PSH1, RING finger protein PSH1 in Saccharomyces cerevisiae [Q12161]

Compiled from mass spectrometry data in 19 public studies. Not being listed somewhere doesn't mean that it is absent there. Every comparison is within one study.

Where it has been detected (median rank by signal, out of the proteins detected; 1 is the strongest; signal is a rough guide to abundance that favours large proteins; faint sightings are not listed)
• cultured cells  rank 2400 of 4000 (14 studies, middle half 2000 to 2600)

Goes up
• Saccharomyces cerevisiae BY4741 rrp6 deletion cells vs Saccharomyces cerevisiae BY4741 wild-type cells | rrp6 deletion vs wild type, both naive | 1.5x (n=4)

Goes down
• Saccharomyces cerevisiae chemostat cultures at dilution rate 0.2 per hour | nitrogen limitation (C/N 50) vs carbon limitation | 1.4x (n=2)

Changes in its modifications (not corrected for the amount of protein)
• S191 phosphorylation (Q12161): Saccharomyces cerevisiae BY4741 cells | starvation vs exponential growth | 2x lower (n=2)
• S293 phosphorylation (Q12161): W303 Saccharomyces cerevisiae cells synchronized in G1 with alpha factor and released | nocodazole mitotic arrest (90 min) vs early S-phase (30 min) after release from G1 | 1.5x higher (n=3)
• S293 phosphorylation (Q12161): Saccharomyces cerevisiae wild-type cells grown in synthetic dextrose complete medium | nitrogen starvation vs exponential growth, wild type | 1.8x lower (n=6)
• S300 phosphorylation (Q12161): Saccharomyces cerevisiae cells grown in synthetic dextrose complete medium | rapamycin for 1 h vs untreated, in npr1 deletion cells | 1.6x lower (n=3)
• S357 phosphorylation (Q12161): Saccharomyces cerevisiae wild-type cells grown in synthetic dextrose complete medium | nitrogen starvation vs exponential growth, wild type | 1.6x higher (n=6)
• S359 phosphorylation (Q12161): Saccharomyces cerevisiae cells grown in synthetic dextrose complete medium | rapamycin for 1 h vs untreated, in npr1 deletion cells | 1.6x lower (n=3)
• S403 phosphorylation (Q12161): Saccharomyces cerevisiae BY4741 cells | starvation vs exponential growth | 2.2x higher (n=2)
• T310 phosphorylation (Q12161): Saccharomyces cerevisiae cells grown in SD medium | heat shock vs exponential growth, both untreated | 2.4x higher (n=3)
• T310 phosphorylation (Q12161): Saccharomyces cerevisiae BY4741 cells | starvation vs exponential growth | 1.9x lower (n=2)
• T382 phosphorylation (Q12161): W303 Saccharomyces cerevisiae cells synchronized in G1 with alpha factor and released | nocodazole mitotic arrest (90 min) vs early S-phase (30 min) after release from G1 | 2.7x higher (n=3)